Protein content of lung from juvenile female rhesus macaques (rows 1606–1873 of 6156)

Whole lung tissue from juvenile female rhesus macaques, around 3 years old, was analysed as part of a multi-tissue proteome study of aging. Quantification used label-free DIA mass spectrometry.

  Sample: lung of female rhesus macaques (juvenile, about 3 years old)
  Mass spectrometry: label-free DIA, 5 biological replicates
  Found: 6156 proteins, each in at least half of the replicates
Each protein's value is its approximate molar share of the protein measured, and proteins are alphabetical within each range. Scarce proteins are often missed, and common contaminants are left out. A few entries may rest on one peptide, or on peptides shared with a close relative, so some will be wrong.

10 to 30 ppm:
  A0A0H4LDQ5 Immunglobulin light chain variable region
  A0A1D5Q101
  A0A1D5Q1D2
  A0A1D5Q1G9
  A0A1D5Q284
  A0A1D5Q2F0
  A0A1D5Q2H8
  A0A1D5Q3I6
  A0A1D5Q3R0
  A0A1D5Q4F5
  A0A1D5Q5D5
  A0A1D5Q622
  A0A1D5Q649
  A0A1D5Q6N4
  A0A1D5Q7D1
  A0A1D5Q7F7
  A0A1D5QBS2
  A0A1D5QCP1
  A0A1D5QE69
  A0A1D5QED4
  A0A1D5QFW7
  A0A1D5QGW4
  A0A1D5QJC4
  A0A1D5QLS5
  A0A1D5QMB6
  A0A1D5QTJ7
  A0A1D5QUI1
  A0A1D5QUJ1
  A0A1D5QY25
  A0A1D5QY74
  A0A1D5QYW6
  A0A1D5R054
  A0A1D5R167
  A0A1D5R1C2
  A0A1D5R2G8
  A0A1D5R3E6
  A0A1D5R6H8
  A0A1D5R940 Ig-like domain-containing protein
  A0A1D5RAI8
  A0A1D5RAQ9
  A0A1D5RCH0
  A0A1D5RD58
  A0A1D5RGK5
  A0A1D5RK18
  A1BG Alpha-1-B glycoprotein
  AARS1 Alanine--tRNA ligase
  ABI3BP ABI family member 3 binding protein
  ACIN1 Apoptotic chromatin condensation inducer in the nucleus
  ACOT9 Acyl-CoA thioesterase 9
  ACTR1B Actin related protein 1B
  ACY1 Aminoacylase-1
  ADSL Adenylosuccinate lyase
  AFG2A ATPase family gene 2 protein homolog A
  AGK Acylglycerol kinase, mitochondrial
  AGO1 Protein argonaute-1
  AHSA1 Activator of 90 kDa heat shock protein ATPase homolog 1
  AIFM2 Ferroptosis suppressor protein 1
  ALAD Delta-aminolevulinic acid dehydratase
  ALDH3A2 Aldehyde dehydrogenase
  ALOX5AP Arachidonate 5-lipoxygenase-activating protein
  ANKFY1 Rabankyrin-5
  ANKS1A Ankyrin repeat and SAM domain-containing protein 1A
  AP3B1 AP-3 complex subunit beta
  AQP3 Aquaporin-3
  ARHGAP17 Rho GTPase-activating protein 17
  ARHGEF2 Rho guanine nucleotide exchange factor 2
  ARHGEF7 Rho guanine nucleotide exchange factor 7
  ARL6IP6 ADP-ribosylation factor-like protein 6-interacting protein 6
  ARL8B ADP-ribosylation factor-like protein 8B
  ASCC3 Activating signal cointegrator 1 complex subunit 3
  ATP1B3 Sodium/potassium-transporting ATPase subunit beta
  ATP2A3 Calcium-transporting ATPase
  BCAT1 Branched-chain-amino-acid aminotransferase
  BDH1 D-beta-hydroxybutyrate dehydrogenase, mitochondrial
  BIN1 Bridging integrator 1
  BRAT1 BRCA1 associated ATM activator 1
  C1QBP Complement component 1 Q subcomponent-binding protein, mitochondrial
  CCL8 C-C motif chemokine
  CD63 Tetraspanin
  CDH13 Cadherin-13
  CELF2 CUGBP Elav-like family member 2
  CEMIP2 hyaluronoglucosaminidase
  CLCA2 Calcium-activated chloride channel regulator 1
  CMTM6 CKLF like MARVEL transmembrane domain containing 6
  COPB1 Coatomer subunit beta
  COX8A Cytochrome c oxidase subunit 8
  CPSF6 Cleavage and polyadenylation specificity factor subunit 6
  CSE1L Exportin-2
  CSPG4 Chondroitin sulfate proteoglycan 4
  CTSH Pro-cathepsin H
  CTSZ Cathepsin Z
  CYBA Cytochrome b-245 light chain
  DHRS7 Dehydrogenase/reductase 7
  DIAPH2 Diaphanous related formin 2
  DOCK9 Dedicator of cytokinesis 9
  DPP3 Dipeptidyl peptidase 3
  DSC2 Desmocollin 2
  EGFR Receptor protein-tyrosine kinase
  EGK_00378 Serine/arginine-rich splicing factor 10
  EGK_00754 Epidermal growth factor receptor substrate 15
  EGK_01003 Glycogen debranching enzyme
  EGK_01062 Adenosylhomocysteinase
  EGK_01830 Complement factor H
  EGK_01855 Niban 1/2/3 domain-containing protein
  EGK_02840 Ig-like domain-containing protein
  EGK_03165 Tetratricopeptide repeat protein 38
  EGK_04259 Cytochrome c oxidase subunit
  EGK_05434 Dysferlin
  EGK_07173 14 kDa phosphohistidine phosphatase
  EGK_07478 RING-type E3 ubiquitin transferase
  EGK_08854 C-type mannose receptor 2
  EGK_09812 Basigin
  EGK_11564 Inter-alpha-trypsin inhibitor heavy chain 4
  EGK_12517 Serine/threonine-protein phosphatase CPPED1
  EGK_12965 AP-1 complex subunit gamma
  EGK_14765 Antigen peptide transporter 1
  EGK_15484 Cation-independent mannose-6-phosphate receptor
  EGK_15610 Adhesion G protein-coupled receptor A3
  EGK_17110 Arginine--tRNA ligase, cytoplasmic
  EGK_19726 SEC24 homolog C, COPII coat complex component
  EGK_19911 Retinol-binding protein 4
  EGK_20384 Peptidyl-prolyl cis-trans isomerase D
  EGK_21094 Host cell factor 1
  EGK_21202 glutathione transferase
  EIF2S1 Eukaryotic translation initiation factor 2 subunit 1
  EIF2S2 Eukaryotic translation initiation factor 2 subunit 2
  EIF2S3 protein-synthesizing GTPase
  EIF3I Eukaryotic translation initiation factor 3 subunit I
  ELMO1 Engulfment and cell motility 1
  EPB41 Protein 4.1
  EPB41L3 Erythrocyte membrane protein band 4.1 like 3
  EPB41L5 Band 4.1-like protein 5
  EPS15L1 Epidermal growth factor receptor substrate 15-like 1
  EXOC4 Exocyst complex component Sec8
  F5A873 Low affinity immunoglobulin gamma Fc region receptor III-A
  F6TLR3
  F6UG50
  F6W1Y8
  F6WLR7
  F6ZGD7
  F7AD80
  F7BA07
  F7C7H6
  F7CH76
  F7DT48
  F7EEB8
  F7EJW4 NADH dehydrogenase [ubiquinone] iron-sulfur protein 5
  F7FG46 Thioredoxin domain-containing protein 12
  F7H3K9
  F7H802
  F7HEQ9 Zinc finger protein 777
  F7HIK9
  FARSB Phenylalanine--tRNA ligase beta subunit
  FH Fumarate hydratase, mitochondrial
  G7NGU1
  GLRX3 Glutaredoxin-3
  GM2A Ganglioside GM2 activator
  GSS Glutathione synthetase
  GUK1 Guanylate kinase
  H9H523 Ig-like domain-containing protein
  HCLS1 Hematopoietic lineage cell-specific protein
  HGS Hepatocyte growth factor-regulated tyrosine kinase substrate
  HIBADH 3-hydroxyisobutyrate dehydrogenase
  HNMT Histamine N-methyltransferase
  HSBP1 Heat shock factor-binding protein 1
  HSP90AA1 Heat shock protein HSP 90-alpha isoform 2
  HYOU1 Hypoxia up-regulated protein 1
  IARS2 Isoleucine--tRNA ligase, mitochondrial
  ITGAM Integrin subunit alpha M
  ITGB5 Integrin beta
  JPT2 Jupiter microtubule associated homolog 2
  KMT2A Histone-lysine N-methyltransferase
  LHPP Phospholysine phosphohistidine inorganic pyrophosphate phosphatase
  LIMD1 LIM domain-containing protein 1
  LIPA Lipase
  LOC100427524 Ficolin 2
  LOC100430319 PZP alpha-2-macroglobulin like
  LOC695047 Regulator of solute carriers 1
  LOC695267 Supervillin
  LOC706480 Nucleosome assembly protein 1-like 1
  LOC717946 U8 snoRNA-decapping enzyme
  LPCAT3 Lysophospholipid acyltransferase 5
  LPP LIM domain containing preferred translocation partner in lipoma
  LRRC47 Leucine-rich repeat-containing protein 47
  LZIC Protein LZIC
  MACROD1 MACRO domain-containing protein 1
  MACROH2A2 Core histone macro-H2A
  MAMU-DPA MHC class II antigen
  Mamu-DPA1 MHC class II antigen
  Mamu-F MHC class I protein
  MARS1 Methionine--tRNA ligase, cytoplasmic
  ME1 Malic enzyme
  MECP2 Methyl-CpG-binding protein 2
  MGP Matrix Gla protein
  MPP1 55 kDa erythrocyte membrane protein
  MTDH Metadherin
  MYCT1 MYC target 1
  NAMPT Nicotinamide phosphoribosyltransferase
  NDUFA11 NADH dehydrogenase [ubiquinone] 1 alpha subcomplex subunit 11
  NDUFB8 NADH dehydrogenase [ubiquinone] 1 beta subcomplex subunit 8, mitochondrial
  NDUFV1 NADH dehydrogenase [ubiquinone] flavoprotein 1, mitochondrial
  NDUFV2 NADH dehydrogenase [ubiquinone] flavoprotein 2, mitochondrial
  NUDT21 Cleavage and polyadenylation specificity factor subunit 5
  PACSIN3 Protein kinase C and casein kinase substrate in neurons 3
  PARD6B Par-6 family cell polarity regulator beta
  PCDH1 Protocadherin 1
  PEA15 Astrocytic phosphoprotein PEA-15
  PER1 Period circadian regulator 1
  PFDN2 Prefoldin subunit 2
  PFKP ATP-dependent 6-phosphofructokinase
  PGLYRP2 Peptidoglycan recognition protein 2
  PITPNB Phosphatidylinositol transfer protein beta isoform
  PLCE1 Phosphoinositide phospholipase C
  PRKAR2B Protein kinase cAMP-dependent type II regulatory subunit beta
  PSMB10 Proteasome subunit beta
  PSMB3 Proteasome subunit beta
  PSMB9 Proteasome subunit beta
  PSMC6 26S proteasome regulatory subunit 10B
  PSMD1 26S proteasome non-ATPase regulatory subunit 1
  PSMD6 26S proteasome non-ATPase regulatory subunit 6
  RAB13 Ras-related protein Rab-13
  RARS1 Arginine--tRNA ligase, cytoplasmic
  RAVER1 Intercellular adhesion molecule 3
  RBP1 Retinol binding protein 1
  RNASE4 Ribonuclease 4
  RNF103 Ring finger protein 103
  RPL35 Large ribosomal subunit protein uL29
  RPS6KA2 Ribosomal protein S6 kinase
  SARNP SAP domain-containing ribonucleoprotein
  SCCPDH Saccharopine dehydrogenase-like oxidoreductase
  SEC61G Protein transport protein Sec61 subunit gamma
  SEPTIN11 Septin
  SERPIND1 Heparin cofactor 2
  SKP1 Serine/threonine-protein phosphatase
  SLC25A1 Tricarboxylate transport protein, mitochondrial
  SNRNP200 U5 small nuclear ribonucleoprotein 200 kDa helicase
  SNX6 Sorting nexin
  SPARC SPARC
  SPARCL1 SPARC-like protein 1
  STAT3 Signal transducer and activator of transcription
  STK10 non-specific serine/threonine protein kinase
  STK38 non-specific serine/threonine protein kinase
  SUPT16H FACT complex subunit
  TAP2 Antigen peptide transporter 2
  TCERG1 Transcription elongation regulator 1
  TECR Very-long-chain enoyl-CoA reductase
  TES Testin
  TM9SF3 Transmembrane 9 superfamily member
  TMEM65 Transmembrane protein 65
  TMEM97 Transmembrane protein 97
  TNS2 Tensin-2
  TOLLIP Toll-interacting protein
  TP53RK non-specific serine/threonine protein kinase
  TPT1 Translationally-controlled tumor protein
  TRAPPC3 Trafficking protein particle complex subunit
  TRIM22 Tripartite motif-containing protein 5
  TRMT1 tRNA (guanine(26)-N(2))-dimethyltransferase
  TSN Translin
  TSPAN9 Tetraspanin-9
  TTC21B Tetratricopeptide repeat protein 21B
  UBE2D1 CDGSH iron-sulfur domain-containing protein 1
  UCHL1 Ubiquitin carboxyl-terminal hydrolase
  UGDH UDP-glucose 6-dehydrogenase
  UGGT1 UDP-glucose ceramide glucosyltransferase-like 1
  USO1 General vesicular transport factor p115
  USP9X ubiquitinyl hydrolase 1
  WIPF1 WAS/WASL interacting protein family member 1
  XAB2 Pre-mRNA-splicing factor SYF1